Protein content of untreated human MCF7 breast cancer cells [1-534 of 2674]

MCF7 is an estrogen receptor-positive luminal breast cancer cell line that is widely used to study endocrine therapy. These are parental cells grown without drug, serving as the baseline for cells that survive exposure to the estrogen receptor degrader fulvestrant.

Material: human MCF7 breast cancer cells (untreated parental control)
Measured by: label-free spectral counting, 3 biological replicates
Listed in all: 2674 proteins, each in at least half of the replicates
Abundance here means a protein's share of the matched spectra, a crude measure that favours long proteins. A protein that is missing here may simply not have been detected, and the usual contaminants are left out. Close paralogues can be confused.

GAPDH – Glyceraldehyde-3-phosphate dehydrogenase	1.1%
AHNAK – Neuroblast differentiation-associated protein AHNAK	1.1%
FLNA – Filamin-A	1%
PKM – Pyruvate kinase PKM	0.85%
PLEC – Plectin	0.73%
KRT8 – Keratin, type II cytoskeletal 8	0.7%
HSPA5 – Endoplasmic reticulum chaperone BiP	0.7%
FLNB – Filamin-B	0.66%
HSPA8 – Heat shock cognate 71 kDa protein	0.65%
EEF2 – Elongation factor 2	0.58%
MYH9 – Myosin-9	0.51%
HSPD1 – 60 kDa heat shock protein, mitochondrial	0.48%
HSPA9 – Stress-70 protein, mitochondrial	0.48%
ENO1 – Alpha-enolase	0.44%
HSPB1 – Heat shock protein beta-1	0.43%
ALDOA – Fructose-bisphosphate aldolase A	0.42%
NUMA1 – Nuclear mitotic apparatus protein 1	0.41%
HSP90AA1 – Heat shock protein HSP 90-alpha	0.4%
EEF1A1 – Elongation factor 1-alpha 1	0.4%
HSP90AB1 – Heat shock protein HSP 90-beta	0.4%
KRT18 – Keratin, type I cytoskeletal 18	0.39%
TPI1 – Triosephosphate isomerase	0.38%
PGK1 – Phosphoglycerate kinase 1	0.37%
ACTB – Actin, cytoplasmic 1	0.37%
ACTN4 – Alpha-actinin-4	0.37%
FASN – Fatty acid synthase	0.36%
ACTG1 – Actin, cytoplasmic 2	0.36%
TKT – Transketolase	0.34%
KRT19 – Keratin, type I cytoskeletal 19	0.33%
HSPA1B – Heat shock 70 kDa protein 1B	0.31%
HSPA1A – Heat shock 70 kDa protein 1A	0.31%
SPTAN1 – Spectrin alpha chain, non-erythrocytic 1	0.31%
LMNA – Prelamin-A/C	0.3%
P4HB – Protein disulfide-isomerase	0.3%
VCP – Transitional endoplasmic reticulum ATPase	0.28%
CFL1 – Cofilin-1	0.27%
LDHA – L-lactate dehydrogenase A chain	0.27%
TUBB – Tubulin beta chain	0.27%
TUBB4B – Tubulin beta-4B chain	0.26%
EPPK1 – Epiplakin	0.26%
H1-3 – Histone H1.3	0.25%
H1-2 – Histone H1.2	0.25%
TPM4 – Tropomyosin alpha-4 chain	0.25%
H1-4 – Histone H1.4	0.24%
H1-5 – Histone H1.5	0.24%
HNRNPM – Heterogeneous nuclear ribonucleoprotein M	0.23%
NHERF1 – Na(+)/H(+) exchange regulatory cofactor NHE-RF1	0.23%
ACTN1 – Alpha-actinin-1	0.23%
ATP5F1A – ATP synthase F(1) complex subunit alpha, mitochondrial	0.22%
TLN1 – Talin-1	0.22%
H2BC14 – Histone H2B type 1-M	0.21%
DSP – Desmoplakin	0.2%
PTMA – Prothymosin alpha	0.2%
H2BC12 – Histone H2B type 1-K	0.2%
PDIA3 – Protein disulfide-isomerase A3	0.2%
HSPA2 – Heat shock-related 70 kDa protein 2	0.19%
SRSF1 – Serine/arginine-rich splicing factor 1	0.19%
YWHAZ – 14-3-3 protein zeta/delta	0.19%
HNRNPA2B1 – Heterogeneous nuclear ribonucleoproteins A2/B1	0.19%
H2BC13 – Histone H2B type 1-L	0.19%
TUBB2A – Tubulin beta-2A chain	0.19%
TUBB2B – Tubulin beta-2B chain	0.19%
H2BC12L – Histone H2B type F-S	0.19%
TUBB4A – Tubulin beta-4A chain	0.18%
UGDH – UDP-glucose 6-dehydrogenase	0.18%
ILF3 – Interleukin enhancer-binding factor 3	0.18%
PDIA6 – Protein disulfide-isomerase A6	0.18%
TRIM28 – Transcription intermediary factor 1-beta	0.17%
HNRNPK – Heterogeneous nuclear ribonucleoprotein K	0.17%
UBA1 – Ubiquitin-like modifier-activating enzyme 1	0.17%
CCT4 – T-complex protein 1 subunit delta	0.17%
SYNCRIP – Heterogeneous nuclear ribonucleoprotein Q	0.17%
PDIA4 – Protein disulfide-isomerase A4	0.17%
MDH2 – Malate dehydrogenase, mitochondrial	0.16%
RRBP1 – Ribosome-binding protein 1	0.16%
TUBA1B – Tubulin alpha-1B chain	0.16%
H2BC3 – Histone H2B type 1-B	0.16%
H2BC21 – Histone H2B type 2-E	0.16%
H2BC17 – Histone H2B type 1-O	0.16%
H4C1 – Histone H4	0.16%
EPRS1 – Bifunctional glutamate/proline--tRNA ligase	0.16%
RPL4 – Large ribosomal subunit protein uL4	0.16%
KHSRP – Far upstream element-binding protein 2	0.16%
RPS4X – Small ribosomal subunit protein eS4, X isoform	0.16%
MYH10 – Myosin-10	0.15%
CKAP4 – Cytoskeleton-associated protein 4	0.15%
TUBA1A – Tubulin alpha-1A chain	0.15%
PA2G4 – Proliferation-associated protein 2G4	0.15%
CALR – Calreticulin	0.15%
PFN1 – Profilin-1	0.15%
MYH14 – Myosin-14	0.15%
HSPA1L – Heat shock 70 kDa protein 1-like	0.15%
SLC3A2 – Amino acid transporter heavy chain SLC3A2	0.15%
ATIC – Bifunctional purine biosynthesis protein ATIC	0.15%
H2BC11 – Histone H2B type 1-J	0.15%
NPM1 – Nucleophosmin	0.15%
LMNB1 – Lamin-B1	0.15%
TPM3 – Tropomyosin alpha-3 chain	0.15%
TUBB3 – Tubulin beta-3 chain	0.15%
NCL – Nucleolin	0.15%
MTDH – Protein LYRIC	0.15%
POTEE – POTE ankyrin domain family member E	0.15%
HSP90B1 – Endoplasmin	0.15%
EEA1 – Early endosome antigen 1	0.14%
PRDX2 – Peroxiredoxin-2	0.14%
PHB2 – Prohibitin-2	0.14%
PHGDH – D-3-phosphoglycerate dehydrogenase	0.14%
G6PD – Glucose-6-phosphate 1-dehydrogenase	0.14%
MKI67 – Proliferation marker protein Ki-67	0.14%
TUBA1C – Tubulin alpha-1C chain	0.14%
HDLBP – Vigilin	0.14%
TPM2 – Tropomyosin beta chain	0.14%
EEF1D – Elongation factor 1-delta	0.14%
NASP – Nuclear autoantigenic sperm protein	0.14%
RPL13 – Large ribosomal subunit protein eL13	0.13%
CCT7 – T-complex protein 1 subunit eta	0.13%
CLTC – Clathrin heavy chain 1	0.13%
CANX – Calnexin	0.13%
BAG3 – BAG family molecular chaperone regulator 3	0.13%
AARS1 – Alanine--tRNA ligase, cytoplasmic	0.13%
SERBP1 – SERPINE1 mRNA-binding protein 1	0.13%
ATP5F1B – ATP synthase F(1) complex subunit beta, mitochondrial	0.13%
TPR – Nucleoprotein TPR	0.13%
TCOF1 – Treacle protein	0.13%
TPM1 – Tropomyosin alpha-1 chain	0.13%
TAGLN2 – Transgelin-2	0.13%
FKBP4 – Peptidyl-prolyl cis-trans isomerase FKBP4	0.12%
STIP1 – Stress-induced-phosphoprotein 1	0.12%
SRRM2 – Serine/arginine repetitive matrix protein 2	0.12%
RPS10 – Small ribosomal subunit protein eS10	0.12%
HSP90AB3P – Putative heat shock protein HSP 90-beta-3	0.12%
EIF4G1 – Eukaryotic translation initiation factor 4 gamma 1	0.12%
FUBP1 – Far upstream element-binding protein 1	0.12%
ANXA2 – Annexin A2	0.12%
LGALS1 – Galectin-1	0.12%
MYOF – Myoferlin	0.12%
CTTN – Src substrate cortactin	0.12%
SET – Protein SET	0.12%
RPLP2 – Large ribosomal subunit protein P2	0.12%
GPI – Glucose-6-phosphate isomerase	0.12%
NOLC1 – Nucleolar and coiled-body phosphoprotein 1	0.12%
EIF2S3 – Eukaryotic translation initiation factor 2 subunit 3	0.12%
RPL8 – Large ribosomal subunit protein uL2	0.12%
RPL12 – Large ribosomal subunit protein uL11	0.12%
XRCC5 – X-ray repair cross-complementing protein 5	0.12%
TUBA3D – Tubulin alpha-3D chain	0.12%
TUBA3C – Tubulin alpha-3C chain	0.12%
CCT8 – T-complex protein 1 subunit theta	0.12%
EIF4B – Eukaryotic translation initiation factor 4B	0.12%
PARP1 – Poly [ADP-ribose] polymerase 1	0.12%
MTHFD1 – C-1-tetrahydrofolate synthase, cytoplasmic	0.12%
CAND1 – Cullin-associated NEDD8-dissociated protein 1	0.12%
HSPH1 – Heat shock protein 105 kDa	0.11%
CTSD – Cathepsin D	0.11%
TMPO – Lamina-associated polypeptide 2, isoform alpha	0.11%
IQGAP1 – Ras GTPase-activating-like protein IQGAP1	0.11%
RPS12 – Small ribosomal subunit protein eS12	0.11%
MATR3 – Matrin-3	0.11%
PCBP1 – Poly(rC)-binding protein 1	0.11%
HMGB1 – High mobility group protein B1	0.11%
MAP4 – Microtubule-associated protein 4	0.11%
RDX – Radixin	0.11%
CCT6A – T-complex protein 1 subunit zeta	0.11%
HSPA4 – Heat shock 70 kDa protein 4	0.11%
FTSJ3 – pre-rRNA 2'-O-ribose RNA methyltransferase FTSJ3	0.1%
EEF1B2 – Elongation factor 1-beta	0.1%
RPS27A – Ubiquitin-ribosomal protein eS31 fusion protein	0.1%
RPL10A – Large ribosomal subunit protein uL1	0.1%
CTNNA1 – Catenin alpha-1	0.1%
YWHAQ – 14-3-3 protein theta	0.1%
PPA1 – Inorganic pyrophosphatase	0.1%
H2BC26 – Histone H2B type 3-B	0.1%
CDC37 – Hsp90 co-chaperone Cdc37	0.1%
CCT5 – T-complex protein 1 subunit epsilon	0.1%
HNRNPC – Heterogeneous nuclear ribonucleoproteins C1/C2	0.1%
IMMT – MICOS complex subunit MIC60	0.1%
RPL7A – Large ribosomal subunit protein eL8	0.098%
ATP1A1 – Sodium/potassium-transporting ATPase subunit alpha-1	0.098%
SEPTIN9 – Septin-9	0.098%
PRDX1 – Peroxiredoxin-1	0.098%
GOLGB1 – Golgin subfamily B member 1	0.098%
TMOD3 – Tropomodulin-3	0.098%
UPF1 – Regulator of nonsense transcripts 1	0.097%
SF3B2 – Splicing factor 3B subunit 2	0.097%
DYNC1H1 – Cytoplasmic dynein 1 heavy chain 1	0.097%
SF3B1 – Splicing factor 3B subunit 1	0.096%
PHB1 – Prohibitin 1	0.096%
TNKS1BP1 – 182 kDa tankyrase-1-binding protein	0.096%
BTF3 – Transcription factor BTF3	0.095%
EIF5B – Eukaryotic translation initiation factor 5B	0.095%
MCM3 – DNA replication licensing factor MCM3	0.095%
NME2P1 – Putative nucleoside diphosphate kinase	0.095%
GART – Trifunctional purine biosynthetic protein adenosine-3	0.094%
SPTBN1 – Spectrin beta chain, non-erythrocytic 1	0.094%
TUBA3E – Tubulin alpha-3E chain	0.094%
KTN1 – Kinectin	0.093%
TUBA4A – Tubulin alpha-4A chain	0.092%
POTEKP – Putative beta-actin-like protein 3	0.092%
NME2 – Nucleoside diphosphate kinase B	0.092%
POTEI – POTE ankyrin domain family member I	0.091%
HSPE1 – 10 kDa heat shock protein, mitochondrial	0.091%
GOT2 – Aspartate aminotransferase, mitochondrial	0.091%
RPS19 – Small ribosomal subunit protein eS19	0.091%
TOP1 – DNA topoisomerase 1	0.09%
TARS1 – Threonine--tRNA ligase 1, cytoplasmic	0.09%
LAP3 – Cytosol aminopeptidase	0.089%
RPS7 – Small ribosomal subunit protein eS7	0.089%
PNN – Pinin	0.089%
SLC25A3 – Solute carrier family 25 member 3	0.089%
H1-0 – Histone H1.0	0.088%
FUBP3 – Far upstream element-binding protein 3	0.088%
EFTUD2 – 116 kDa U5 small nuclear ribonucleoprotein component	0.088%
KIF5B – Kinesin-1 heavy chain	0.088%
HADHA – Trifunctional enzyme subunit alpha, mitochondrial	0.088%
PRPF19 – Pre-mRNA-processing factor 19	0.087%
PPIB – Peptidyl-prolyl cis-trans isomerase B	0.087%
RPL18 – Large ribosomal subunit protein eL18	0.087%
PSME1 – Proteasome activator complex subunit 1	0.087%
ALYREF – THO complex subunit 4	0.087%
RPS17 – Small ribosomal subunit protein eS17	0.086%
RPS5 – Small ribosomal subunit protein uS7	0.086%
THRAP3 – Thyroid hormone receptor-associated protein 3	0.085%
HNRNPL – Heterogeneous nuclear ribonucleoprotein L	0.085%
PGAM1 – Phosphoglycerate mutase 1	0.085%
CCT2 – T-complex protein 1 subunit beta	0.084%
NME1 – Nucleoside diphosphate kinase A	0.084%
SH3BGRL – Adapter SH3BGRL	0.084%
PRKDC – DNA-dependent protein kinase catalytic subunit	0.084%
GATD3 – Glutamine amidotransferase-like class 1 domain-containing protein 3, mitochondrial	0.084%
PTBP1 – Polypyrimidine tract-binding protein 1	0.083%
RPS3A – Small ribosomal subunit protein eS1	0.082%
PDAP1 – 28 kDa heat- and acid-stable phosphoprotein	0.082%
HSP90AB2P – Putative heat shock protein HSP 90-beta 2	0.082%
RPL3 – Large ribosomal subunit protein uL3	0.082%
RUVBL1 – RuvB-like 1	0.082%
SAFB – Scaffold attachment factor B1	0.082%
STRAP – Serine-threonine kinase receptor-associated protein	0.082%
CALM1 – Calmodulin-1	0.081%
MDH1 – Malate dehydrogenase, cytoplasmic	0.081%
PCBP2 – Poly(rC)-binding protein 2	0.081%
YWHAB – 14-3-3 protein beta/alpha	0.081%
VCL – Vinculin	0.081%
IDH2 – Isocitrate dehydrogenase [NADP], mitochondrial	0.08%
RUVBL2 – RuvB-like 2	0.08%
MACROH2A1 – Core histone macro-H2A.1	0.08%
RPL17 – Large ribosomal subunit protein uL22	0.079%
RAN – GTP-binding nuclear protein Ran	0.079%
CNBP – CCHC-type zinc finger nucleic acid binding protein	0.079%
HNRNPU – Heterogeneous nuclear ribonucleoprotein U	0.079%
YBX1 – Y-box-binding protein 1	0.078%
SMC1A – Structural maintenance of chromosomes protein 1A	0.078%
SRSF3 – Serine/arginine-rich splicing factor 3	0.078%
ATP2A2 – Sarcoplasmic/endoplasmic reticulum calcium ATPase 2	0.078%
ACTN2 – Alpha-actinin-2	0.077%
HUWE1 – E3 ubiquitin-protein ligase HUWE1	0.077%
PGD – 6-phosphogluconate dehydrogenase, decarboxylating	0.077%
SLC25A5 – ADP/ATP translocase 2	0.077%
SF3A1 – Splicing factor 3A subunit 1	0.077%
XRCC6 – X-ray repair cross-complementing protein 6	0.077%
PRRC2C – Protein PRRC2C	0.077%
RPS18 – Small ribosomal subunit protein uS13	0.076%
PARK7 – Parkinson disease protein 7	0.076%
EDC4 – Enhancer of mRNA-decapping protein 4	0.076%
CPNE3 – Copine-3	0.076%
PABPC1 – Polyadenylate-binding protein 1	0.076%
PLIN3 – Perilipin-3	0.076%
DDX42 – ATP-dependent RNA helicase DDX42	0.075%
PRDX5 – Peroxiredoxin-5, mitochondrial	0.075%
GDI2 – Rab GDP dissociation inhibitor beta	0.075%
ACADVL – Very long-chain specific acyl-CoA dehydrogenase, mitochondrial	0.075%
CCDC6 – Coiled-coil domain-containing protein 6	0.075%
LRPPRC – Leucine-rich PPR motif-containing protein, mitochondrial	0.074%
PRKCSH – Glucosidase 2 subunit beta	0.074%
FAM120A – Constitutive coactivator of PPAR-gamma-like protein 1	0.074%
HNRNPA1 – Heterogeneous nuclear ribonucleoprotein A1	0.074%
EZR – Ezrin	0.074%
RAB14 – Ras-related protein Rab-14	0.074%
PSME2 – Proteasome activator complex subunit 2	0.074%
PAICS – Bifunctional phosphoribosylaminoimidazole carboxylase/phosphoribosylaminoimidazole succinocarboxamide synthetase	0.074%
HNRNPR – Heterogeneous nuclear ribonucleoprotein R	0.073%
SND1 – Staphylococcal nuclease domain-containing protein 1	0.073%
HCFC1 – Host cell factor 1	0.073%
GSR – Glutathione reductase, mitochondrial	0.073%
CAST – Calpastatin	0.073%
CSDE1 – Cold shock domain-containing protein E1	0.072%
PDCD6IP – Programmed cell death 6-interacting protein	0.072%
PFDN4 – Prefoldin subunit 4	0.072%
PSMA1 – Proteasome subunit alpha type-1	0.072%
RPL6 – Large ribosomal subunit protein eL6	0.072%
PSMC2 – 26S proteasome regulatory subunit 7	0.072%
AIFM1 – Apoptosis-inducing factor 1, mitochondrial	0.072%
EIF3A – Eukaryotic translation initiation factor 3 subunit A	0.072%
RPS11 – Small ribosomal subunit protein uS17	0.072%
KYNU – Kynureninase	0.071%
DCTN1 – Dynactin subunit 1	0.071%
RPS13 – Small ribosomal subunit protein uS15	0.071%
RPN1 – Dolichyl-diphosphooligosaccharide--protein glycosyltransferase subunit 1	0.071%
ACTN3 – Alpha-actinin-3	0.071%
FKBP3 – Peptidyl-prolyl cis-trans isomerase FKBP3	0.071%
ALDOC – Fructose-bisphosphate aldolase C	0.071%
PPM1G – Protein phosphatase 1G	0.071%
RPL26L1 – Ribosomal protein uL24-like	0.071%
HDGF – Hepatoma-derived growth factor	0.071%
DDX5 – Probable ATP-dependent RNA helicase DDX5	0.071%
HSPA6 – Heat shock 70 kDa protein 6	0.071%
TUFM – Elongation factor Tu, mitochondrial	0.07%
NOP2 – 28S rRNA (cytosine(4447)-C(5))-methyltransferase	0.07%
EPS15L1 – Epidermal growth factor receptor substrate 15-like 1	0.069%
JPT1 – Jupiter microtubule associated homolog 1	0.069%
TPD52 – Tumor protein D52	0.069%
FUS – RNA-binding protein FUS	0.069%
ACO2 – Aconitate hydratase, mitochondrial	0.069%
VDAC3 – Non-selective voltage-gated ion channel VDAC3	0.069%
DDX21 – Nucleolar RNA helicase 2	0.069%
H2AC20 – Histone H2A type 2-C	0.069%
H2AC7 – Histone H2A type 1-D	0.069%
H2AC11 – Histone H2A type 1	0.069%
H2AC14 – Histone H2A type 1-J	0.069%
H2AC12 – Histone H2A type 1-H	0.069%
TUBA8 – Tubulin alpha-8 chain	0.069%
HYOU1 – Hypoxia up-regulated protein 1	0.069%
AP1B1 – AP-1 complex subunit beta-1	0.069%
CAPZB – F-actin-capping protein subunit beta	0.068%
NPEPL1 – Probable aminopeptidase NPEPL1	0.068%
CNDP2 – Cytosolic non-specific dipeptidase	0.068%
SARS1 – Serine--tRNA ligase, cytoplasmic	0.068%
GANAB – Neutral alpha-glucosidase AB	0.068%
SSB – Lupus La protein	0.068%
TXNDC5 – Thioredoxin domain-containing protein 5	0.067%
RPL26 – Large ribosomal subunit protein uL24	0.067%
RIF1 – Telomere-associated protein RIF1	0.067%
PSMB1 – Proteasome subunit beta type-1	0.067%
RPS8 – Small ribosomal subunit protein eS8	0.067%
PSMD1 – 26S proteasome non-ATPase regulatory subunit 1	0.067%
DLD – Dihydrolipoyl dehydrogenase, mitochondrial	0.067%
SOD1 – Superoxide dismutase [Cu-Zn]	0.067%
PPIA – Peptidyl-prolyl cis-trans isomerase A	0.066%
PSMD7 – 26S proteasome non-ATPase regulatory subunit 7	0.066%
ATP5PD – ATP synthase peripheral stalk subunit d, mitochondrial	0.066%
SKP1 – S-phase kinase-associated protein 1	0.065%
SFPQ – Splicing factor, proline- and glutamine-rich	0.065%
FLNC – Filamin-C	0.065%
PSMD2 – 26S proteasome non-ATPase regulatory subunit 2	0.065%
KARS1 – Lysine--tRNA ligase	0.065%
VAPB – Vesicle-associated membrane protein-associated protein B/C	0.065%
PFDN6 – Prefoldin subunit 6	0.065%
CDC5L – Cell division cycle 5-like protein	0.064%
RTCB – RNA-splicing ligase RtcB homolog	0.064%
H2AC6 – Histone H2A type 1-C	0.064%
H2AC25 – Histone H2A type 3	0.064%
H2AC4 – Histone H2A type 1-B/E	0.064%
INF2 – Inverted formin-2	0.064%
AHCY – Adenosylhomocysteinase	0.064%
LDHB – L-lactate dehydrogenase B chain	0.063%
SUB1 – Activated RNA polymerase II transcriptional coactivator p15	0.063%
RPLP0 – Large ribosomal subunit protein uL10	0.062%
EIF3G – Eukaryotic translation initiation factor 3 subunit G	0.062%
HK1 – Hexokinase-1	0.062%
CALU – Calumenin	0.062%
ANXA5 – Annexin A5	0.062%
SEPTIN11 – Septin-11	0.062%
IMPDH2 – Inosine-5'-monophosphate dehydrogenase 2	0.062%
ETFB – Electron transfer flavoprotein subunit beta	0.061%
DNAJB1 – DnaJ homolog subfamily B member 1	0.061%
ANP32A – Acidic leucine-rich nuclear phosphoprotein 32 family member A	0.061%
PSIP1 – PC4 and SFRS1-interacting protein	0.061%
SLC25A6 – ADP/ATP translocase 3	0.061%
TP53BP1 – TP53-binding protein 1	0.061%
SARNP – SAP domain-containing ribonucleoprotein	0.061%
PTMS – Parathymosin	0.061%
ADK – Adenosine kinase	0.061%
PPA2 – Inorganic pyrophosphatase 2, mitochondrial	0.061%
PRDX6 – Peroxiredoxin-6	0.061%
RPS6 – Small ribosomal subunit protein eS6	0.061%
UGP2 – UTP--glucose-1-phosphate uridylyltransferase	0.061%
COPB1 – Coatomer subunit beta	0.061%
TPD52L2 – Tumor protein D54	0.06%
ETFA – Electron transfer flavoprotein subunit alpha, mitochondrial	0.06%
CCT3 – T-complex protein 1 subunit gamma	0.06%
YWHAH – 14-3-3 protein eta	0.06%
ACTR3 – Actin-related protein 3	0.06%
FBP1 – Fructose-1,6-bisphosphatase 1	0.06%
GOLGA3 – Golgin subfamily A member 3	0.06%
LETM1 – Mitochondrial proton/calcium exchanger protein	0.06%
TRIM25 – E3 ubiquitin/ISG15 ligase TRIM25	0.059%
STOML2 – Stomatin-like protein 2, mitochondrial	0.059%
H2AX – Histone H2AX	0.059%
GLUD1 – Glutamate dehydrogenase 1, mitochondrial	0.059%
CAPZA1 – F-actin-capping protein subunit alpha-1	0.059%
SRRM1 – Serine/arginine repetitive matrix protein 1	0.059%
RARS1 – Arginine--tRNA ligase, cytoplasmic	0.059%
RPL19 – Large ribosomal subunit protein eL19	0.058%
PRPF3 – U4/U6 small nuclear ribonucleoprotein Prp3	0.058%
G3BP1 – Ras GTPase-activating protein-binding protein 1	0.058%
PPP2R1A – Serine/threonine-protein phosphatase 2A 65 kDa regulatory subunit A alpha isoform	0.058%
HADHB – Trifunctional enzyme subunit beta, mitochondrial	0.058%
MARCKSL1 – MARCKS-related protein	0.058%
RAB7A – Ras-related protein Rab-7a	0.058%
RPL28 – Large ribosomal subunit protein eL28	0.057%
HNRNPA3 – Heterogeneous nuclear ribonucleoprotein A3	0.057%
DNMT1 – DNA (cytosine-5)-methyltransferase 1	0.057%
PSMA6 – Proteasome subunit alpha type-6	0.057%
RPS3 – Small ribosomal subunit protein uS3	0.057%
RPL7 – Large ribosomal subunit protein uL30	0.057%
DKC1 – H/ACA ribonucleoprotein complex subunit DKC1	0.057%
YBX3 – Y-box-binding protein 3	0.057%
SPAG9 – C-Jun-amino-terminal kinase-interacting protein 4	0.057%
WASHC2A – WASH complex subunit 2A	0.057%
GMPS – GMP synthase [glutamine-hydrolyzing]	0.057%
H1-10 – Histone H1.10	0.056%
USP14 – Ubiquitin carboxyl-terminal hydrolase 14	0.056%
RAB21 – Ras-related protein Rab-21	0.056%
PSMA3 – Proteasome subunit alpha type-3	0.056%
PGAM5 – Serine/threonine-protein phosphatase PGAM5, mitochondrial	0.055%
ENO3 – Beta-enolase	0.055%
RPS2 – Small ribosomal subunit protein uS5	0.055%
TCP1 – T-complex protein 1 subunit alpha	0.055%
RPL27A – Large ribosomal subunit protein uL15	0.055%
SYAP1 – Synapse-associated protein 1	0.055%
SEC31A – Protein transport protein Sec31A	0.055%
SERPINH1 – Serpin H1	0.055%
LUC7L2 – Putative RNA-binding protein Luc7-like 2	0.054%
SRP72 – Signal recognition particle subunit SRP72	0.054%
LYAR – Cell growth-regulating nucleolar protein	0.054%
RPS20 – Small ribosomal subunit protein uS10	0.054%
RAB1B – Ras-related protein Rab-1B	0.054%
PEBP1 – Phosphatidylethanolamine-binding protein 1	0.054%
NONO – Non-POU domain-containing octamer-binding protein	0.054%
EPS15 – Epidermal growth factor receptor substrate 15	0.054%
CHCHD3 – MICOS complex subunit MIC19	0.054%
SNW1 – SNW domain-containing protein 1	0.054%
RANBP2 – E3 SUMO-protein ligase RanBP2	0.053%
PSMD3 – 26S proteasome non-ATPase regulatory subunit 3	0.053%
PLCB3 – 1-phosphatidylinositol 4,5-bisphosphate phosphodiesterase beta-3	0.053%
EIF3B – Eukaryotic translation initiation factor 3 subunit B	0.053%
CLINT1 – Clathrin interactor 1	0.053%
TRAP1 – Heat shock protein 75 kDa, mitochondrial	0.053%
COPG1 – Coatomer subunit gamma-1	0.053%
ADAR – Double-stranded RNA-specific adenosine deaminase	0.053%
PAK2 – Serine/threonine-protein kinase PAK 2	0.053%
RAD23B – UV excision repair protein RAD23 homolog B	0.053%
EDF1 – Endothelial differentiation-related factor 1	0.053%
HDGFL2 – Hepatoma-derived growth factor-related protein 2	0.053%
ARPC1B – Actin-related protein 2/3 complex subunit 1B	0.053%
AIMP1 – Aminoacyl tRNA synthase complex-interacting multifunctional protein 1	0.053%
SNRPD2 – Small nuclear ribonucleoprotein Sm D2	0.053%
RANBP1 – Ran-specific GTPase-activating protein	0.052%
TWF1 – Twinfilin-1	0.052%
TUBB8B – Tubulin beta 8B	0.052%
TUBB8 – Tubulin beta-8 chain	0.052%
CSRP1 – Cysteine and glycine-rich protein 1	0.052%
BASP1 – Brain acid soluble protein 1	0.052%
LGALS3 – Galectin-3	0.052%
GCN1 – Stalled ribosome sensor GCN1	0.052%
PDLIM1 – PDZ and LIM domain protein 1	0.052%
PSMD4 – 26S proteasome non-ATPase regulatory subunit 4	0.052%
TOP2B – DNA topoisomerase 2-beta	0.052%
BCLAF1 – Bcl-2-associated transcription factor 1	0.052%
WASHC2C – WASH complex subunit 2C	0.052%
EIF2S2 – Eukaryotic translation initiation factor 2 subunit 2	0.052%
DDX3X – ATP-dependent RNA helicase DDX3X	0.052%
COPA – Coatomer subunit alpha	0.052%
SF1 – Splicing factor 1	0.051%
LMNB2 – Lamin-B2	0.051%
ASMTL – Probable bifunctional dTTP/UTP pyrophosphatase/methyltransferase protein	0.051%
RPLP0P6 – Putative ribosomal protein uL10-like	0.051%
LRRC59 – Leucine-rich repeat-containing protein 59	0.051%
SEC16A – Protein transport protein Sec16A	0.051%
GGCT – Gamma-glutamylcyclotransferase	0.051%
BPTF – Nucleosome-remodeling factor subunit BPTF	0.051%
TFRC – Transferrin receptor protein 1	0.051%
PFKP – ATP-dependent 6-phosphofructokinase, platelet type	0.051%
GPD2 – Glycerol-3-phosphate dehydrogenase, mitochondrial	0.05%
RSF1 – Remodeling and spacing factor 1	0.05%
UQCRC1 – Cytochrome b-c1 complex subunit 1, mitochondrial	0.05%
RAB1A – Ras-related protein Rab-1A	0.05%
CAP1 – Adenylyl cyclase-associated protein 1	0.05%
ACLY – ATP-citrate synthase	0.05%
YWHAG – 14-3-3 protein gamma	0.05%
NT5C2 – Cytosolic purine 5'-nucleotidase	0.05%
SON – Protein SON	0.05%
METAP2 – Methionine aminopeptidase 2	0.05%
FEN1 – Flap endonuclease 1	0.05%
CKAP5 – Cytoskeleton-associated protein 5	0.05%
GSN – Gelsolin	0.049%
TRIM33 – E3 ubiquitin-protein ligase TRIM33	0.049%
ZNF638 – Zinc finger protein 638	0.049%
SHTN1 – Shootin-1	0.049%
KPNB1 – Importin subunit beta-1	0.049%
S100A13 – Protein S100-A13	0.049%
DSTN – Destrin	0.049%
GLG1 – Golgi apparatus protein 1	0.049%
TXN – Thioredoxin	0.049%
PLS3 – Plastin-3	0.049%
ANXA6 – Annexin A6	0.049%
PREX1 – Phosphatidylinositol 3,4,5-trisphosphate-dependent Rac exchanger 1 protein	0.048%
EEF1G – Elongation factor 1-gamma	0.048%
YARS1 – Tyrosine--tRNA ligase, cytoplasmic	0.048%
PPP1R12A – Protein phosphatase 1 regulatory subunit 12A	0.048%
SRSF9 – Serine/arginine-rich splicing factor 9	0.048%
ZMYND8 – MYND-type zinc finger-containing chromatin reader ZMYND8	0.048%
FH – Fumarate hydratase, mitochondrial	0.048%
ABCF1 – ATP-binding cassette sub-family F member 1	0.047%
LRRFIP1 – Leucine-rich repeat flightless-interacting protein 1	0.047%
SART1 – U4/U6.U5 tri-snRNP-associated protein 1	0.047%
BID – BH3-interacting domain death agonist	0.047%
RPL24 – Large ribosomal subunit protein eL24	0.047%
NSFL1C – NSFL1 cofactor p47	0.047%
ECHS1 – Enoyl-CoA hydratase, mitochondrial	0.047%
DHRS2 – Dehydrogenase/reductase SDR family member 2, mitochondrial	0.047%
MCCC2 – Methylcrotonoyl-CoA carboxylase beta chain, mitochondrial	0.047%
RNH1 – Ribonuclease inhibitor	0.047%
RPA1 – Replication protein A 70 kDa DNA-binding subunit	0.047%
SMC4 – Structural maintenance of chromosomes protein 4	0.047%
ABCE1 – ATP-binding cassette sub-family E member 1	0.047%
PAWR – PRKC apoptosis WT1 regulator protein	0.047%
SLTM – SAFB-like transcription modulator	0.047%
POTEJ – POTE ankyrin domain family member J	0.047%
HSPA7 – Putative heat shock 70 kDa protein 7	0.046%
SAFB2 – Scaffold attachment factor B2	0.046%
CGN – Cingulin	0.046%
SEPTIN8 – Septin-8	0.046%
H2AZ2 – Histone H2A.V	0.046%
H2AZ1 – Histone H2A.Z	0.046%
AP2B1 – AP-2 complex subunit beta	0.046%
TKFC – Triokinase/FMN cyclase	0.046%
PRDX4 – Peroxiredoxin-4	0.046%
LARP1 – La-related protein 1	0.046%
H2AC21 – Histone H2A type 2-B	0.046%
CLIC1 – Chloride intracellular channel protein 1	0.045%
TJP1 – Tight junction protein 1	0.045%
DPP3 – Dipeptidyl peptidase 3	0.045%
SSRP1 – FACT complex subunit SSRP1	0.045%
ACIN1 – Apoptotic chromatin condensation inducer in the nucleus	0.045%

Glycolytic enzymes, chaperones and cytoskeletal proteins lead the list, alongside keratins 8, 18 and 19, which mark simple luminal epithelia. Several histone H1 variants share most of their peptides, so their individual amounts are only roughly resolved.